== Mus musculus Fam241b – Protein FAM241B [Q9D882] ==

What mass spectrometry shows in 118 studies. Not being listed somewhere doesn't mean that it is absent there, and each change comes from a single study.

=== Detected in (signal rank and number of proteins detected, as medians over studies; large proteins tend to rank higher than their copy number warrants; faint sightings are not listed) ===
- cortical neurons  rank 1500 of 5800 (4 studies, 1100 to 3000)
- morula  rank 1100 of 3300 (1 study)
- hypothalamus  rank 1700 of 6700 (4 studies, 1100 to 2100)
- olfactory bulb  rank 1300 of 3600 (1 study)
- pancreatic islets  rank 1900 of 7200 (2 studies, 1700 to 2100)
- intestinal epithelial cells  rank 1900 of 7300 (1 study)
- pancreas  rank 2200 of 7400 (2 studies, 2100 to 2300)
- intestine  rank 2300 of 7800 (2 studies, 1900 to 2600)
- cerebellum  rank 2300 of 6500 (4 studies, 1700 to 3700)
- cortex  rank 2100 of 5400 (2 studies, 1500 to 2700)
- GT1-7 cells  rank 1800 of 3700 (1 study)
- cerebral cortex  rank 2300 of 6500 (8 studies, middle half 1900 to 3200)
- C2C12 myotubes  rank 2300 of 5300 (2 studies, 1300 to 3200)
- hippocampal neurons  rank 3000 of 8000 (1 study)
- hippocampus  rank 2500 of 5500 (15 studies, middle half 2200 to 3100)
- late 2-cell embryo  rank 2500 of 5200 (2 studies, 2200 to 2800)
- brain  rank 2700 of 5800 (21 studies, middle half 2200 to 3000)
- gastric epithelial cells  rank 2400 of 4400 (1 study)
- jejunum  rank 3100 of 6700 (2 studies, 2500 to 3700)
- corpus callosum  rank 2700 of 5100 (2 studies, 1600 to 3800)
- ileum  rank 2900 of 6100 (1 study)
- dentate gyrus granule cell layer  rank 2400 of 3700 (1 study)
- skeletal muscle  rank 2700 of 4600 (1 study)
- Paneth cells (Mus musculus with Salmonella enterica)  rank 2700 of 4600 (1 study)
- stomach  rank 3600 of 8000 (2 studies, 2700 to 4400)
- embryonic cerebral cortex  rank 3200 of 6200 (2 studies, 3000 to 3300)
- Paneth cells  rank 2700 of 4600 (1 study)
- lung  rank 3600 of 7900 (3 studies, 2800 to 4600)
- retina  rank 3000 of 5400 (6 studies, 2600 to 4000)
- colon epithelium (Mus musculus with Citrobacter rodentium)  rank 3300 of 6300 (1 study)
- distal colon  rank 3300 of 6000 (1 study)
- dorsal root ganglion  rank 4000 of 8800 (2 studies, 3400 to 4600)
- proximal colon  rank 3300 of 5900 (1 study)
- liver  rank 3500 of 6600 (5 studies, 2600 to 6800)
- thalamus  rank 4200 of 8800 (1 study)
- primary neurons  rank 4500 of 9200 (1 study)
- late 1-cell embryo  rank 3400 of 5200 (2 studies)
- colon  rank 4700 of 9400 (2 studies, 3600 to 5700)
- embryonic stem cells  rank 3600 of 5700 (7 studies, 1500 to 5700)
- spermatogonia  rank 4200 of 7300 (1 study)
- gonadal white adipocytes  rank 4400 of 7600 (1 study)
- striatum  rank 4200 of 6700 (4 studies, 2500 to 6000)
- prefrontal cortex  rank 4100 of 6200 (1 study)
- kidney tubules  rank 4600 of 6600 (1 study)
- kidney  rank 5200 of 7900 (5 studies, 3900 to 6000)
- testis  rank 5900 of 9600 (2 studies, 5800 to 6000)

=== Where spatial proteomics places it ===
- endoplasmic reticulum  cortical neurons

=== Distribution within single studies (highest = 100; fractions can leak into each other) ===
- late 2-cell embryo 100, late 1-cell embryo 49, 4-cell embryo 46, 8-cell embryo 43, down to blastocyst 32
- brain 100, kidney 58, liver 41
- brain 100, stomach 27, lung 26, large intestine 25
- dorsal root ganglion 100, sciatic nerve 91, dorsal spinal cord 31
- fractions of neural stem cells: nucleus 100, whole 87, cytosol 49
- fractions of 4T1 cells: 2800 g pellet 100, large extracellular vesicles 37, blebbisomes 35, small extracellular vesicles 33, down to motile vesicles 32

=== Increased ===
- oxaliplatin (50 uM, 48 h) vs vehicle, in cultured dorsal root ganglion explants of adult wild-type mice: 1.6-fold (n=4)
- untreated culture for 12 h vs 0 h, in cultured early preimplantation embryos of mice: 2.9-fold (n=2)
- type 2 diabetes (DMSO vehicle) vs healthy control, in hippocampus of adult mice: 2.4-fold (n=4)
- hepatocyte-specific Atg7 knockout vs control, in cytoplasmic fraction of livers from 3-month-old C57BL/6 mice: 15-fold
- hepatocyte Atg7 knockout with p62 S351A vs control, in cytoplasmic fraction of livers from 3-month-old C57BL/6 mice: 7.8-fold
- hepatocyte Atg7 knockout with p62 T352A vs control, in cytoplasmic fraction of livers from 3-month-old C57BL/6 mice: 8.6-fold
- high-fat diet vs normal chow diet, in liver of mice: 2.6-fold (n=8)
- E17 vs E15.5, in polysome fraction from neocortex of CD-1 mice: 1.9-fold (n=3)
- zileuton vs vehicle gel, both with imiquimod, in back skin of adult mice: 1.8-fold (n=6)

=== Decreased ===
- 4 weeks vs 1 week of age, in brain of C57BL/6J mice: 1.5-fold (n=9)
- sorafenib vs DMSO, in C2C12 mouse myotubes: 2.5-fold (n=3)
- 2i + LIF medium vs serum + LIF medium, in 46C mouse embryonic stem cells: 2.1-fold (n=2)
- Lsd1 knockout vs wild type, in mouse CCE embryonic stem cells: 1.3-fold (n=4)
- RDEB vs wild type, 10 weeks old, in forepaws of mice: 3.5-fold (n=3)
- p62 T352A knock-in vs p62 wild type, both with hepatocyte Atg7 knockout, in cytoplasmic fraction of livers from 3-month-old C57BL/6 mice: 5.7-fold
- zygotene vs leptotene spermatocytes, in sorted male germ cells from mouse testis: 1.6-fold (n=3)

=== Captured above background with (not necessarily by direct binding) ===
- UV cross-linked vs non-cross-linked, wild type, in RNA-bound peptides from brain cells of 12-week-old wild-type and R6/2 Huntington's disease model mice: 13-fold (n=5)
- UV cross-linked vs non-cross-linked, R6/2 model, in RNA-bound peptides from brain cells of 12-week-old wild-type and R6/2 Huntington's disease model mice: 9.4-fold (n=5)

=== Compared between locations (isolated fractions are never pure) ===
- isolated brain endothelial cells vs full brain tissue, in Mus musculus: 9-fold lower (n=4)
- dorsal spinal cord vs dorsal root ganglia, in Mus musculus: 3.1-fold lower (n=6)
- kidney vs brain, in Mus musculus: 1.7-fold lower (n=2)
- liver vs brain, in Mus musculus: 2.5-fold lower (n=2)
- nucleus vs cytosol, in mouse neural stem cells: 2-fold higher (n=4)